Title: Mus musculus Plcg1 – 1-phosphatidylinositol 4,5-bisphosphate phosphodiesterase gamma-1

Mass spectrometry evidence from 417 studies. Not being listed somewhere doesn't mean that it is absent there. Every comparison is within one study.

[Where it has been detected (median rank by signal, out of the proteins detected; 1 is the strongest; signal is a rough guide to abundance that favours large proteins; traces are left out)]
- induced regulatory T cells  no. 580 of 3800 (1 study)
- femur  no. 760 of 6200 (1 study)
- cortical neurons (Mus musculus with West Nile virus)  no. 700 of 4800 (1 study)
- bEnd.3 cells  no. 780 of 5300 (2 studies, 720 to 840)
- embryo head  no. 990 of 7400 (1 study)
- naive CD4+ T cells  no. 710 of 3500 (4 studies, 280 to 1700)
- liver endothelial cells  no. 780 of 4100 (1 study)
- forebrain  no. 1100 of 7600 (1 study)
- thalamus  no. 1200 of 8800 (1 study)
- activated CD4+ T cells  no. 870 of 4600 (2 studies, 830 to 920)
- anterior presomitic mesoderm  no. 1200 of 7500 (1 study)
- somites  no. 1200 of 7500 (1 study)
- lymph node T cells  no. 1100 of 7000 (1 study)
- MH22a cells  no. 1100 of 6300 (1 study)
- posterior presomitic mesoderm  no. 1200 of 7400 (1 study)
- neocortex  no. 1100 of 5100 (1 study)
- retinal progenitor cells  no. 1100 of 4700 (1 study)
- Th2 cells  no. 1300 of 7200 (2 studies, 1000 to 1600)
- pelvis  no. 1300 of 6100 (1 study)
- liver sinusoidal endothelial cells  no. 1300 of 6500 (1 study)
- T cells  no. 1300 of 6100 (3 studies, 980 to 1300)
- primary neurons  no. 1600 of 9200 (1 study)
- glomerular endothelial cells  no. 1100 of 4000 (1 study)
- CD4+ T cells  no. 1400 of 6600 (8 studies, middle half 1300 to 2100)
- spermatocytes  no. 1500 of 7000 (1 study)
- forearm bone  no. 1400 of 6400 (1 study)
- lung fibroblasts  no. 1500 of 7100 (1 study)
- cytotoxic T cells  no. 1500 of 6600 (5 studies, 1200 to 1600)
- glomeruli  no. 1800 of 9700 (1 study)
- cortical astrocytes  no. 1500 of 6500 (1 study)
- muscle stem cells  no. 1600 of 6900 (1 study)
- pancreatic cancer cells  no. 1600 of 7100 (1 study)
- naive CD8+ T cells  no. 1300 of 4700 (2 studies, 970 to 1700)
- spleen T cells  no. 1100 of 3300 (1 study)
- kidney glomerulus  no. 1800 of 8800 (1 study)
- B16-F10 cells  no. 1700 of 7400 (1 study)
- head  no. 1500 of 5800 (1 study)
- embryonic cerebral cortex  no. 1500 of 6200 (2 studies, 1200 to 1800)
- γδT17 cells  no. 1500 of 6100 (1 study)
- E0771 cells  no. 1500 of 6000 (1 study)
- inhibitory forebrain neurons  no. 1200 of 3800 (1 study)
- midbrain  no. 1500 of 5100 (1 study)
- cortical neurons  no. 1500 of 5500 (7 studies, 710 to 2400)
- thymus  no. 1900 of 7800 (3 studies, 930 to 2300)
- subcutaneous adipose tissue  no. 2000 of 8700 (1 study)
- cancer-associated fibroblasts  no. 1700 of 5500 (1 study)
- nucleus accumbens  no. 1700 of 5400 (1 study)
- embryo  no. 1700 of 5700 (1 study)
- T-cell blasts  no. 1500 of 4100 (1 study)
- visceral adipose tissue  no. 2200 of 8700 (1 study)
- podocytes  no. 2000 of 7400 (1 study)
- activated splenocytes  no. 1700 of 5000 (1 study)
- tail tendon  no. 1200 of 2300 (1 study)
- bone marrow pro/pre-B cells  no. 1600 of 4200 (1 study)
- Th17 cells  no. 1600 of 4600 (2 studies, 1500 to 1700)
- dentate gyrus  no. 1700 of 4700 (1 study)
- brain  no. 1800 of 5800 (33 studies, middle half 1500 to 2300)
- spinal cord stem cell cultures  no. 1700 of 4900 (1 study)
- B16 cells  no. 1800 of 5600 (1 study)
- prefrontal cortex  no. 1800 of 5600 (4 studies, 920 to 2500)
- cerebral cortex  no. 1900 of 5600 (12 studies, middle half 1400 to 2600)
- ML-1 cells  no. 2100 of 7000 (1 study)
- mini-oocytes  no. 2000 of 6000 (1 study)
- 3T3-L1 adipocytes  no. 1400 of 3000 (1 study)
- activated T cells  no. 1200 of 2300 (1 study)
- spermatogonia  no. 2000 of 5900 (2 studies)
- cortical cultures (Mus musculus with Human alphaherpesvirus 1)  no. 1700 of 4100 (1 study)
- cardiac outflow tract  no. 2100 of 6200 (1 study)
- brain endothelial cells  no. 1800 of 4300 (5 studies, 1500 to 2300)
- cortical cultures  no. 1800 of 4200 (1 study)
- CD8+ T cells  no. 2200 of 6500 (14 studies, middle half 1500 to 2600)
- blood progenitor cells  no. 2500 of 8300 (1 study)
- lung  no. 2200 of 6000 (16 studies, middle half 1600 to 2500)
- cultured hippocampal neurons  no. 1900 of 4400 (1 study)
- Hepa 1-6 cells  no. 2500 of 7800 (1 study)
- iKras PDAC cells  no. 2000 of 5100 (1 study)
- hypothalamus  no. 2200 of 6200 (6 studies, 1200 to 3700)
- striatum  no. 2100 of 5700 (7 studies, 1100 to 3200)
- frontal cortex  no. 2100 of 5400 (2 studies, 1800 to 2400)
- mast cells  no. 2300 of 6600 (1 study)
- NIH-3T3 cells  no. 2200 of 5700 (5 studies, 1300 to 3000)
- LLC cells  no. 2100 of 5500 (1 study)
- gonadal adipose tissue  no. 2300 of 6400 (1 study)
- tenocytes  no. 2300 of 6200 (1 study)
- spinal cord neural stem cells  no. 2200 of 5400 (1 study)
- fibroblasts  no. 2300 of 6400 (2 studies, 2000 to 2700)
- hippocampus  no. 2000 of 4800 (29 studies, middle half 1700 to 2900)
- NSC-34 cells  no. 2300 of 6300 (1 study)
- muscle  no. 1800 of 3500 (1 study)
- gastruloids  no. 2100 of 5000 (1 study)
- N9 microglia  no. 2400 of 6300 (1 study)
- hippocampal neurons  no. 2600 of 7300 (2 studies, 2400 to 2700)
- LM3 cells  no. 2300 of 5800 (1 study)
- neural progenitor cells  no. 2000 of 4600 (2 studies, 1200 to 2800)
- mesangial cells  no. 1800 of 3500 (1 study)
- medial prefrontal cortex  no. 1500 of 2400 (1 study)
- skin fibroblasts  no. 2200 of 5400 (1 study)
- heart left ventricle  no. 2200 of 5000 (3 studies, 940 to 2300)
- neural stem cells  no. 2000 of 4000 (3 studies, 660 to 2100)
- lung adenocarcinoma cells  no. 2300 of 5500 (1 study)
- ventral tegmental area  no. 1800 of 3200 (1 study)
- C2C12 cells  no. 2700 of 7200 (1 study)
- embryonic fibroblasts  no. 2600 of 6400 (18 studies, middle half 2000 to 3600)
- corpus callosum  no. 2300 of 5100 (2 studies, 2200 to 2400)
- neuroblastoma tumor  no. 2900 of 8200 (2 studies, 2300 to 3600)
- lung tumor  no. 2300 of 5000 (2 studies, 1700 to 2900)
- calvaria  no. 2200 of 4600 (1 study)
- epididymal white adipose tissue  no. 2500 of 5500 (4 studies, 2300 to 3000)
- left atrium  no. 2500 of 5500 (1 study)
- heart  no. 2400 of 4800 (15 studies, middle half 1900 to 3000)
- spinal cord  no. 2100 of 3500 (3 studies, 1500 to 2200)
- brown adipose tissue  no. 2500 of 5300 (6 studies, 830 to 3900)
- CLU177 cells  no. 2300 of 4100 (1 study)
- alveolar type 2 cells  no. 2200 of 3700 (1 study)
- olfactory bulb  no. 2600 of 5200 (2 studies, 2500 to 2600)
- diaphragm  no. 2800 of 6100 (1 study)
- AML12 cells  no. 2300 of 4100 (3 studies, 2000 to 3200)
- liver  no. 2600 of 5400 (51 studies, middle half 2200 to 3300)
- cortex  no. 2300 of 4200 (1 study)
- retina  no. 3100 of 7300 (3 studies, 2400 to 3300)
- cerebellum  no. 3000 of 6700 (4 studies, 2800 to 3800)
- cortico-hippocampal neurons  no. 2200 of 3800 (1 study)
- thoracic aorta  no. 3300 of 7900 (1 study)
- GT1-7 cells  no. 2200 of 3700 (1 study)
- CGR8 cells  no. 2900 of 6000 (1 study)
- embryonic stem cells  no. 2700 of 5200 (21 studies, middle half 2400 to 3300)
- granulosa cells  no. 2100 of 3200 (1 study)
- paw skin  no. 3100 of 6900 (2 studies, 2900 to 3300)
- reprogrammed hepatocytes  no. 2300 of 3800 (1 study)
- subcutaneous white adipose tissue  no. 3000 of 6100 (3 studies, 2700 to 3700)
- pluripotent stem cells  no. 3200 of 7000 (1 study)
- spleen  no. 3100 of 6300 (10 studies, middle half 2500 to 3400)
- cardiomyocytes  no. 3000 of 5800 (2 studies, 2300 to 3700)
- ovary  no. 3300 of 6900 (2 studies, 2600 to 4000)
- kidney  no. 3400 of 7000 (8 studies, middle half 2600 to 4200)
- dorsal root ganglion  no. 3800 of 8800 (2 studies, 3100 to 4500)
- right atrium  no. 3000 of 5500 (2 studies, 2500 to 3500)
- BV-2 cells  no. 3400 of 7100 (2 studies, 3100 to 3800)
- MEF cells  no. 2900 of 5100 (1 study)
- MIN6 cells  no. 3100 of 5600 (2 studies, 1500 to 4700)
- Pfa1 cells  no. 2700 of 4100 (1 study)
- aorta  no. 2800 of 4600 (2 studies, 2400 to 3300)
- Ba/F3 cells  no. 3200 of 5700 (1 study)
- gonadal white adipocytes  no. 3800 of 7600 (1 study)
- right ventricle  no. 3000 of 4900 (3 studies, 2300 to 3200)
- microglia  no. 3400 of 6100 (8 studies, middle half 2600 to 3600)
- left ventricle  no. 3000 of 4900 (4 studies, 2200 to 3000)
- colon  no. 3700 of 7500 (3 studies, 1600 to 5000)
- glomerulus  no. 3400 of 6100 (3 studies, 2600 to 3500)
- primary myoblasts  no. 3400 of 6000 (1 study)
- Neuro-2a cells  no. 3700 of 7200 (2 studies, 3000 to 4500)
- nucleus pulposus  no. 2900 of 4300 (1 study)
- astrocytes  no. 3600 of 6800 (2 studies, 3400 to 3900)
- pericytes  no. 3200 of 5000 (1 study)
- mIMCD3 cells  no. 3400 of 5400 (1 study)
- pancreatic cancer organoids  no. 3300 of 5100 (1 study)
- large intestine  no. 4000 of 7300 (1 study)
- IMG microglial cells  no. 4300 of 8100 (1 study)
- testis  no. 4300 of 8400 (3 studies, 3400 to 5700)
- immortalized bone marrow-derived macrophages  no. 3800 of 6300 (1 study)
- pancreatic islets  no. 4000 of 7200 (4 studies, 3800 to 4300)
- cultured microglia  no. 4000 of 7000 (1 study)
- calvarial osteoblasts  no. 3400 of 4800 (1 study)
- sciatic nerve  no. 4100 of 7000 (3 studies, 2900 to 4100)
- B cells  no. 4200 of 7200 (2 studies, 3600 to 4700)
- adipose tissue  no. 4100 of 6500 (1 study)
- stomach  no. 4400 of 7700 (3 studies, 3800 to 5100)
- small cell lung cancer cells  no. 3900 of 5700 (1 study)
- round spermatids  no. 4300 of 7000 (1 study)
- bone marrow-derived macrophages  no. 4600 of 7800 (1 study)
- pancreas  no. 4800 of 7900 (1 study)
- hepatoma cells  no. 5300 of 8600 (1 study)
- spinal cord macrophages  no. 5600 of 8400 (1 study)
- mammary xenograft tumor (Homo sapiens with Mus musculus)  no. 5700 of 8300 (1 study)

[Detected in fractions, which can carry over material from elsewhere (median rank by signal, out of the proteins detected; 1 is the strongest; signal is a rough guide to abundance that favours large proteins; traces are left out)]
- brain endothelial cells, extracellular vesicles  no. 130 of 4900 (1 study)
- cerebral cortex, synaptoneurosomes  no. 870 of 8600 (1 study)
- dermal microvascular endothelial cells, extracellular vesicles  no. 580 of 3300 (1 study)
- heart left ventricle, soluble fraction  no. 960 of 5500 (1 study)
- small intestinal epithelial cells, cytosol  no. 1000 of 4900 (1 study)
- hippocampus, cytosol  no. 1400 of 7800 (1 study)
- cerebral cortex, cytosol  no. 1500 of 8200 (1 study)
- mesothelial cells, cytosol  no. 1100 of 4200 (1 study)
- liver, cytoplasm  no. 1400 of 6600 (1 study)
- embryonic stem cells, chromatin  no. 1700 of 7900 (1 study)
- brain microvessels, microvascular fragments  no. 2200 of 9100 (1 study)
- cerebral cortex, synaptosomes  no. 2200 of 8100 (1 study)
- lung, nuclear extract  no. 2100 of 7400 (1 study)

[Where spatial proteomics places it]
- cytosol (UniProt gives cell projection and lamellipodium)  E14TG2a cells
- actin-binding proteins (UniProt gives cell projection and lamellipodium)  cortical neurons

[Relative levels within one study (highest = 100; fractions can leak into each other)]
- glomerular endothelial cells 100, mesangial cells 35, podocytes 12
- brain 100, liver 62, kidney 36
- thymus 100, spleen 20
- BV-2 cells 100, microglia 55, cultured microglia 38
- brain 100, liver 75, kidney 49
- brain 100, gonadal adipose tissue 95, lung 91, subcutaneous white adipose tissue 76, down to bone marrow 31
- fractions of neural stem cells: cytosol 100, whole 53, nucleus 10

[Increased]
- TLR9 ligand added vs none, in wild-type B cells stimulated with anti-IgM and anti-CD40 [splenic CD23+ B cells from mice, purified and stimulated in vitro]: 1.4-fold (n=4)
- TLR9 ligand added vs none, in Rock1 knockout B cells stimulated with anti-IgM and anti-CD40 [splenic CD23+ B cells from mice, purified and stimulated in vitro]: 1.4-fold (n=4)
- anti-IgM + IL-4 (40 h) vs naive [B cells purified from lymph nodes of adult C57BL/6 mice]: 1.7-fold (n=3)
- leukemia with heterozygous mutant IL7R vs control pro/pre-B cells [sorted CD45-intermediate B220-intermediate IgM-negative pro- and pre-B cell precursors from bone marrow of mice]: 1.6-fold (n=3)
- epiblast-like stem cells (72 h) vs 2iL ground state [mouse E14Tg2a embryonic stem cells]: 1.8-fold (n=3)
- 2iL to serum/LIF for 3 days vs 2iL [mouse E14Tg2a embryonic stem cells]: 1.7-fold (n=3)
- 2iL to serum/LIF for 7 days vs 2iL [mouse E14Tg2a embryonic stem cells]: 1.7-fold (n=3)
- Slc6a6 (TauT) knockout vs wild type [Lin-negative leukemia stem cells sorted from spleens of leukemic mice]: 1.9-fold (n=5)
- 4F mini-oocytes (day 21) vs in vivo fully grown oocytes [oocyte-like cells (mini-oocytes) induced in culture from mouse embryonic stem cells vs fully grown oocytes collected from ovaries of mice]: 3.9-fold (n=3)
- 8F mini-oocytes (day 21) vs in vivo fully grown oocytes [oocyte-like cells (mini-oocytes) induced in culture from mouse embryonic stem cells vs fully grown oocytes collected from ovaries of mice]: 2.7-fold (n=3)
- round spermatids vs late diplotene spermatocytes [sorted male germ cells from mouse testis]: 2.3-fold (n=3)

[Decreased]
- activated vs naive [primary B cells from mouse lymph nodes]: 5-fold (n=3)
- CD3/CD28 activation for 24 h vs non-stimulated, empty vector [primary CD4+ T cells from mice transduced with an empty vector]: 1.6-fold (n=4)
- CD3/CD28 activation for 48 h vs non-stimulated, empty vector [primary CD4+ T cells from mice transduced with an empty vector]: 1.9-fold (n=4)
- Dot1l knockout vs wild type [mouse CD8 T cells activated and expanded in culture for 8 days]: 2.1-fold (n=4)
- SGC-0946 vs DMSO [mouse CD8 T cells activated and expanded in culture for 8 days]: 1.6-fold (n=4)
- CD3/CD28 stimulation for 48 h vs not stimulated, Foxk1 knockout [CD8+ T cells from wild-type mice]: 1.8-fold (n=4)
- 2i + LIF medium vs serum + LIF medium [46C mouse embryonic stem cells]: 1.6-fold (n=2)
- liver-specific Lonp1 knockout vs wild type [liver of mice]: 1.9-fold (n=3)
- osmotic stress (sucrose 450 mosm/L, 24 h) vs control medium, both Bpgm knockdown [mouse embryonic fibroblast (MEF) cells]: 1.6-fold (n=5)
- APP NL-G-F knock-in vs wild type, 12 months old [CD11b-positive microglia isolated from cerebrum of mice]: 1.7-fold (n=3)
- postnatal day 15 vs day 10 [oocytes isolated from mouse ovaries]: 2.6-fold (n=6)
- zygotene vs leptotene spermatocytes [sorted male germ cells from mouse testis]: 1.7-fold (n=3)

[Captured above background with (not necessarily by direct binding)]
- Cbl-OST pull-down vs wild-type untagged control, 300 s stimulation [Strep-Tactin pull-downs from short-term expanded primary mouse CD4+ T cells]: quantified only in Cbl 300 s (n=3)
- BirA*-LSD1 pull-down vs BirA*-NLS, retinoic acid for 66 h [streptavidin pull-downs from mouse embryonic stem cells stably expressing BirA* fusion proteins]: 2.1-fold (n=4)

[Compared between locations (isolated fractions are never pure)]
- MoVes vs large EVs [extracellular vesicles from mouse 4T1 breast cancer cells]: 1.7-fold lower (n=3)
- isolated brain endothelial cells vs full brain tissue [Mus musculus]: 1.8-fold higher (n=4)
- kidney vs brain [Mus musculus]: 2.8-fold lower (n=2)
- kidney vs brain [Mus musculus]: 2.1-fold lower (n=2)
- kidney vs liver, ZT4 [Mus musculus nuclear extract]: 3-fold lower (n=3)
- kidney vs liver, ZT7 [Mus musculus nuclear extract]: 2.6-fold lower (n=3)
- liver vs brain [Mus musculus]: 1.6-fold lower (n=2)
- liver vs brain [Mus musculus]: 1.3-fold lower (n=2)
- mesangial cells vs endothelial cells [Mus musculus]: 2.9-fold lower (n=5)
- nucleus vs whole cell input [mouse neural stem cells]: 5.1-fold lower (n=4)
- nucleus vs cytosol [mouse neural stem cells]: 9.9-fold lower (n=4)
- podocytes vs endothelial cells [Mus musculus]: 8-fold lower (n=5)
- TIS vs parental cell lysate [Mus musculus T-cell blasts]: 1.6-fold higher (n=3)
- exosomes vs parental cell lysate [Mus musculus T-cell blasts]: 3-fold lower (n=3)
- thymus vs spleen [Mus musculus]: 4.5-fold higher (n=3)

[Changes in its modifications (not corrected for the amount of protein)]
- S1221 phosphorylation (Q62077): insulin stimulation vs no insulin, both untreated [3T3-L1 adipocytes differentiated in culture from fibroblasts]: 3-fold higher (n=4)
- S1221 phosphorylation (Q62077): etoposide (0.5 µM, 4 h) vs untreated [mouse embryonic stem cells grown in SILAC medium]: 1.5-fold lower (n=2)
- S1221 phosphorylation (Q62077): 4OHT induction of cRAF-ErT2 (2 h) vs non-induced, both with DMSO [Erk1-knockout, Erk2-null mouse embryonic stem cells expressing analogue-sensitive Erk2 Q103A and inducible cRAF-ErT2]: 2.2-fold higher (n=3)
- S1221 phosphorylation (Q62077): high KCl (56 mM, 5 min) vs low KCl (5.6 mM, 5 min) [cultured hippocampal neurons from mouse embryos (DIV21)]: 1.9-fold lower (n=4)
- S1221 phosphorylation (Q62077): BVD-523 vs no inhibitor, Erk1 R84S, day 3 [mouse NIH3T3 cell clones stably expressing human Erk1]: 2.4-fold lower (n=3)
- S1227 phosphorylation (Q62077): insulin (100 nM, 10 min) vs no insulin, in control cells [mouse 3T3-L1 adipocytes differentiated in culture]: 7.2-fold higher (n=6)
- S1227 phosphorylation (Q62077): insulin (100 nM, 10 min) vs no insulin, in dexamethasone-treated cells [mouse 3T3-L1 adipocytes differentiated in culture]: 4.9-fold higher (n=4)
- S1248 phosphorylation (Q62077): chronic insulin vs untreated, both insulin-stimulated [mouse 3T3-L1 adipocytes differentiated in culture]: 3.2-fold lower (n=4)
- S1248 phosphorylation (Q62077): TNF vs untreated, both insulin-stimulated [mouse 3T3-L1 adipocytes differentiated in culture]: 1.6-fold lower (n=4)
- S1248 phosphorylation (Q62077): TNF vs untreated, both unstimulated [mouse 3T3-L1 adipocytes differentiated in culture]: 1.9-fold lower (n=4)
- S1248 phosphorylation (Q62077): 4OHT induction of cRAF-ErT2 (2 h) vs non-induced, both with DMSO [Erk1-knockout, Erk2-null mouse embryonic stem cells expressing analogue-sensitive Erk2 Q103A and inducible cRAF-ErT2]: 2.3-fold higher (n=3)
- S1248 phosphorylation (Q62077): 1-NM-PP1 vs DMSO pretreatment, both with 4OHT induction [Erk1-knockout, Erk2-null mouse embryonic stem cells expressing analogue-sensitive Erk2 Q103A and inducible cRAF-ErT2]: 2.6-fold lower (n=3)
- S1263 phosphorylation (Q62077): Ybx1 shRNA knockdown vs non-targeting shRNA [mouse Ba/F3 pro-B cells expressing JAK2 V617F]: quantified only in Ybx1 knockdown (n=4)
- S1263 phosphorylation (Q62077): Fgfr2 lacking exon 18 vs full-length Fgfr2 [mouse NMuMG mammary epithelial cells stably expressing the indicated construct]: 2-fold higher (n=4)
- Y1253 phosphotyrosine (Q62077): Fgfr2 lacking exon 18 vs full-length Fgfr2 [mouse NMuMG mammary epithelial cells stably expressing the indicated construct]: 3.4-fold lower (n=3)
- Y407 phosphotyrosine (Q62077): Fgfr2 lacking exon 18 vs full-length Fgfr2 [mouse NMuMG mammary epithelial cells stably expressing the indicated construct]: 4.2-fold lower (n=3)
- Y472 phosphotyrosine (Q62077): Fgfr2 lacking exon 18 vs full-length Fgfr2 [mouse NMuMG mammary epithelial cells stably expressing the indicated construct]: 3.5-fold lower (n=3)
- Y481 phosphotyrosine (Q62077): Fgfr2 lacking exon 18 vs full-length Fgfr2 [mouse NMuMG mammary epithelial cells stably expressing the indicated construct]: quantified only in Fgfr2-FL (n=3)
- Y506 phosphotyrosine (Q62077): Fgfr2 lacking exon 18 vs full-length Fgfr2 [mouse NMuMG mammary epithelial cells stably expressing the indicated construct]: quantified only in Fgfr2-FL (n=3)
- Y518 phosphotyrosine (Q62077): Fgfr2 lacking exon 18 vs full-length Fgfr2 [mouse NMuMG mammary epithelial cells stably expressing the indicated construct]: 5-fold lower (n=3)
- Y771 phosphotyrosine (Q62077): Fgfr2 lacking exon 18 vs full-length Fgfr2 [mouse NMuMG mammary epithelial cells stably expressing the indicated construct]: 3.7-fold lower (n=3)
- Y977 phosphotyrosine (Q62077): Fgfr2 lacking exon 18 vs full-length Fgfr2 [mouse NMuMG mammary epithelial cells stably expressing the indicated construct]: 3-fold lower (n=3)